Title: Plasmodium falciparum PF3D7_1357400, DUF4211 domain-containing protein

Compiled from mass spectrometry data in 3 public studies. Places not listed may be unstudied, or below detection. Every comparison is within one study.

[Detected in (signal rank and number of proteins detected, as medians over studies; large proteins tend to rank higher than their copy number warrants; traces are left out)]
- cultured cells [rank 2100 of 3800 (2 studies, 2000 to 2100)]
- gametocytes [rank 2300 of 4300 (1 study)]

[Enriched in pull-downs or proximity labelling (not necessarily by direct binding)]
- Pfs230-FLAG pull-down vs wild-type (untagged) pull-down, in anti-FLAG pull-downs from stage V gametocytes of Plasmodium falciparum NF54/iGP2: 2.3x (n=3)